Arabidopsis thaliana RBB1 (A-kinase anchor-like protein)

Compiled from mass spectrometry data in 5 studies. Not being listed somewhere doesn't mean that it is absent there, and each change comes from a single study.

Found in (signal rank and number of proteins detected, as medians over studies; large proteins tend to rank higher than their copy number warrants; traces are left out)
- leaf  #1000 of 2100 (3 studies, 920 to 1300)
- shoot  #2100 of 3700 (1 study)

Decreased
- iron deficiency vs control [rosette leaves of hydroponically grown Arabidopsis thaliana Col-0 plants]: 1.8-fold (n=4)
- simultaneous copper and iron deficiency vs control [rosette leaves of hydroponically grown Arabidopsis thaliana Col-0 plants]: 2-fold (n=4)

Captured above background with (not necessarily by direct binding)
- TurboID-ROP6 pull-down vs TurboID-YFP alone, both mock-treated [streptavidin pull-downs from 7-day-old Arabidopsis thaliana seedlings expressing TurboID-Venus-ROP6 vs streptavidin pull-downs from 7-day-old Arabidopsis thaliana seedlings expressing TurboID-YFP]: quantified only in ROP6 mock (n=3)